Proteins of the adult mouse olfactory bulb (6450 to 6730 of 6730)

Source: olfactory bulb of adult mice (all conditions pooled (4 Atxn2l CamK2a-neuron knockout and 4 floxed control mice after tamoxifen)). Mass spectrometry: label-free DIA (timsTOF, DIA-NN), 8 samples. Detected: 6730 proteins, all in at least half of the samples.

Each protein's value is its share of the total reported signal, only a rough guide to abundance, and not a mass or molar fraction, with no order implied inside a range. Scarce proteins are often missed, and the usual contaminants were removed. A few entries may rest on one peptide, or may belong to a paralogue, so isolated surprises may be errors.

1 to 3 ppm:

| Gene name | Name | Organism |
| --- | --- | --- |
| ABCA3 |  |  |
| ABCC5 |  |  |
| ACVR2A |  |  |
| AGPAT1 |  |  |
| AKAP6 |  |  |
| ANKRD13C |  |  |
| APPBP2 |  |  |
| AQP1 |  |  |
| ARHGAP42 |  |  |
| ASCC2 |  |  |
| At5g03795 | Probable glycosyltransferase At5g03795 | Arabidopsis thaliana |
| B4GALT4 |  |  |
| BEND6 |  |  |
| BNIP3L |  |  |
| BTRC |  |  |
| C1D |  |  |
| C1orf216 | Chromosome 1 open reading frame 216 | Mustela putorius |
| C4A |  |  |
| CABIN1 |  |  |
| CACTIN |  |  |
| CASP2 |  |  |
| CBX6 |  |  |
| CBX8 |  |  |
| CCDC120 | Coiled-coil domain containing 120 | Equus caballus |
| CDAN1 |  |  |
| CDYL2 |  |  |
| CEP120 |  |  |
| CHD6 |  |  |
| CHKA |  |  |
| CHML |  |  |
| CHST1 |  |  |
| CISD3 |  |  |
| CLDN5 |  |  |
| CNOT8 |  |  |
| COL14A1 |  |  |
| CROT |  |  |
| CRY2 |  |  |
| CSNK1G1 |  |  |
| DDC |  |  |
| DDX52 |  |  |
| DDX56 |  |  |
| DIABLO |  |  |
| DICER1 |  |  |
| DOK4 |  |  |
| DR1 |  |  |
| DUS2 |  |  |
| DUSP15 |  |  |
| DUSP7 |  |  |
| DUT |  |  |
| DYRK2 |  |  |
| ECHDC3 |  |  |
| EFCAB7 |  |  |
| EMC9 |  |  |
| EOGT |  |  |
| EPC1 |  |  |
| EPG5 |  |  |
| EPHB1 |  |  |
| ERCC3 |  |  |
| EXD2 |  |  |
| EXOSC7 |  |  |
| F13A1 |  |  |
| FAM193A | Protein FAM193A isoform X8 | Tursiops truncatus |
| FAT4 |  |  |
| FBXO21 |  |  |
| FBXO7 |  |  |
| FBXW7 |  |  |
| FCF1 |  |  |
| FEM1B |  |  |
| FKBP11 |  |  |
| FMO2 |  |  |
| FMO5 |  |  |
| FRA10AC1 |  |  |
| FRMD7 |  |  |
| FUCA1 |  |  |
| FXYD7 |  |  |
| FZD1 |  |  |
| GADL1 |  |  |
| GAL3ST3 |  |  |
| GFPT2 |  |  |
| GIPC3 |  |  |
| GMEB1 |  |  |
| GMFG |  |  |
| GNPTAB |  |  |
| GPAT3 |  |  |
| GRB14 |  |  |
| GSE1 |  |  |
| GSKIP |  |  |
| GTPBP10 |  |  |
| GXYLT1 |  |  |
| HS6ST3 |  |  |
| IFT80 |  |  |
| IGF2 |  |  |
| IGF2R |  |  |
| IGHMBP2 |  |  |
| INTS10 |  |  |
| ITGB4 |  |  |
| JADE2 |  |  |
| KCNJ16 |  |  |
| KCTD17 |  |  |
| KDM5C |  |  |
| KDM6A |  |  |
| KIAA1522 | KIAA1522 | Felis catus |
| KIF17 |  |  |
| KLHL20 |  |  |
| KNDC1 |  |  |
| LARGE1 |  |  |
| LBH |  |  |
| LDB2 |  |  |
| LDB3 |  |  |
| LIAS |  |  |
| LIMK2 |  |  |
| LINGO3 |  |  |
| LIX1 |  |  |
| LRRC58 |  |  |
| LRRK2 |  |  |
| LZTS2 |  |  |
| MAFG |  |  |
| MANSC1 |  |  |
| MAP3K9 |  |  |
| MCM3AP |  |  |
| MED13 |  |  |
| MED14 |  |  |
| MED23 |  |  |
| MGAT5 |  |  |
| MRC2 |  |  |
| MTF2 |  |  |
| MTMR14 |  |  |
| MTRF1L |  |  |
| MYT1 |  |  |
| NCKAP1L |  |  |
| NDC1 |  |  |
| NDE1 |  |  |
| NDST1 |  |  |
| NDUFAF5 |  |  |
| NHLRC3 |  |  |
| NME7 |  |  |
| NR2F2 |  |  |
| NR4A1 |  |  |
| NSMCE1 |  |  |
| NUDT8 |  |  |
| OARD1 |  |  |
| ODAD4 |  |  |
| PAQR4 |  |  |
| PCP4L1 |  |  |
| PDCD11 |  |  |
| PDE11A |  |  |
| PDLIM2 |  |  |
| PDZRN3 |  |  |
| PEX13 |  |  |
| PEX6 |  |  |
| PFKFB4 |  |  |
| PGAM2 |  |  |
| PHACTR4 |  |  |
| PHF1 |  |  |
| PHF8 |  |  |
| PHKG1 |  |  |
| PHYHD1 |  |  |
| PIGN |  |  |
| PIP5K1B |  |  |
| PIPOX |  |  |
| PLA2G12A |  |  |
| PLEKHH3 |  |  |
| PLOD1 |  |  |
| PNMA8B |  |  |
| POC5 |  |  |
| POLR3C |  |  |
| POLR3E |  |  |
| PPM1J |  |  |
| PPP4R3B |  |  |
| PPP6R1 |  |  |
| PRELID3B |  |  |
| PRKDC |  |  |
| PRMT2 |  |  |
| PRMT9 |  |  |
| PRR36 |  |  |
| PSMB8 |  |  |
| PTK7 |  |  |
| PTPRC |  |  |
| PWP1 |  |  |
| RBFOX1 |  |  |
| RBM11 |  |  |
| RBM42 |  |  |
| RBM6 |  |  |
| RBMX2 |  |  |
| RCBTB2 |  |  |
| RCC1L |  |  |
| RETREG2 |  |  |
| RFESD |  |  |
| RFX1 |  |  |
| RHOBTB3 |  |  |
| RIF1 |  |  |
| RPL39L |  |  |
| RPP30 |  |  |
| RRAGA |  |  |
| RRS1 |  |  |
| RTN4R |  |  |
| RYR1 |  |  |
| SAMD4A |  |  |
| SCIN |  |  |
| SCNM1 |  |  |
| SDF2L1 |  |  |
| SEMA5A |  |  |
| SGSM3 |  |  |
| SH3RF3 |  |  |
| SHC1 |  |  |
| SHH |  |  |
| SIL1 |  |  |
| SLC36A4 |  |  |
| SLC38A2 |  |  |
| SLC7A6OS |  |  |
| SMTN |  |  |
| SMUG1 |  |  |
| SNTG2 |  |  |
| SOBP |  |  |
| SOX9 |  |  |
| SPATA2L |  |  |
| SRA1 |  |  |
| SRCAP |  |  |
| STARD13 |  |  |
| STARD8 |  |  |
| STAT2 |  |  |
| SUZ12 |  |  |
| SYDE1 |  |  |
| TAF2 |  |  |
| TARBP2 |  |  |
| TBX21 |  |  |
| TMEM151A | Transmembrane protein 151A | Capra hircus |
| TMEM94 |  |  |
| TNFAIP3 |  |  |
| TOGARAM1 |  |  |
| TRAF6 |  |  |
| TRIOBP |  |  |
| TRPC3 |  |  |
| TTC14 |  |  |
| TTC21A |  |  |
| TTC28 |  |  |
| TUBB1 |  |  |
| TYW5 |  |  |
| UNC79 |  |  |
| UST |  |  |
| UXT |  |  |
| VILL |  |  |
| WNT6 |  |  |
| XYLB |  |  |
| ZBTB8OS |  |  |
| ZC3H10 |  |  |
| ZDHHC21 |  |  |
| ZDHHC3 |  |  |
| ZFP62 |  |  |
| Znf280d | Zinc finger protein 280D isoform X6 | Castor canadensis |
| ZNF536 |  |  |
| ZNF609 |  |  |
| ZNF827 |  |  |

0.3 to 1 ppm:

• AMMECR1L
• AREL1
• ARHGEF25
• ATAD2B
• EDRF1
• EPN3
• FRMD6
• ICE2
• KANSL1
• MDN1
• MICU2
• MPDU1
• NCAPD3
• NSD1
• PDGFRB
• RASSF8
• RGL3
• RGS19
• SCO2
• SCRG1
• SCYL3
• SLC35E1
• TCF3
• TSEN15
• UBE2D1
• UCN
• UFSP1
• YJU2